**Inositol hexakisphosphate and diphosphoinositol-pentakisphosphate kinase (Ppip5k2) in Rattus norvegicus**

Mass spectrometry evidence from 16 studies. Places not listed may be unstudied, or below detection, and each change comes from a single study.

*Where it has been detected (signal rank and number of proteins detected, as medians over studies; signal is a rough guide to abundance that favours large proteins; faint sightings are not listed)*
• spermatids	no. 1000 of 4200 (1 study)
• spinal cord	no. 1700 of 6700 (2 studies, 1100 to 2300)
• spermatocytes	no. 1500 of 4300 (1 study)
• testis	no. 2200 of 5600 (1 study)
• heart	no. 2700 of 6400 (3 studies, 2600 to 3200)
• INS-1E cells	no. 3500 of 10000 (1 study)
• left atrium	no. 2700 of 5600 (1 study)
• right atrium	no. 2800 of 5700 (1 study)
• NR8383 cells	no. 3000 of 6000 (1 study)
• heart left ventricle	no. 2200 of 3300 (1 study)
• left ventricle	no. 2800 of 5400 (1 study)
• neurointermediate lobe of pituitary	no. 3300 of 7000 (1 study)
• Sertoli cells	no. 2600 of 4400 (1 study)
• R28 cells	no. 2800 of 4200 (1 study)
• heart primordium	no. 3800 of 7200 (1 study)
• right ventricle	no. 3400 of 5300 (1 study)
• kidney tubules	no. 3600 of 5900 (1 study)
• INS-1 cells	no. 3500 of 5000 (1 study)
• primitive heart tube	no. 5000 of 7100 (1 study)

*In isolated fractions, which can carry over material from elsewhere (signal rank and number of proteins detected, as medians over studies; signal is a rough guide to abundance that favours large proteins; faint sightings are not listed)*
• INS-1E cells, cytoplasm	no. 1600 of 6800 (1 study)

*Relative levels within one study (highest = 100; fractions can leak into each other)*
• testis 100, lung 29, kidney 26
• fractions of INS-1E cells: cytoplasm 100, whole 34, membranes 10, nucleus 7

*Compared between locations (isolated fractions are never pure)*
• Rattus norvegicus INS-1E cells | cytoplasm vs total lysate | 2.3-fold higher (n=3)
• Rattus norvegicus INS-1E cells | membrane fraction vs total lysate | 4.2-fold lower (n=3)
• Rattus norvegicus INS-1E cells | nucleus vs total lysate | 4.8-fold lower (n=3)
• heart tissue of rats | right atrium vs right ventricle | 1.7-fold higher (n=3)
• Rattus norvegicus | testis vs kidney | 4-fold higher (n=4)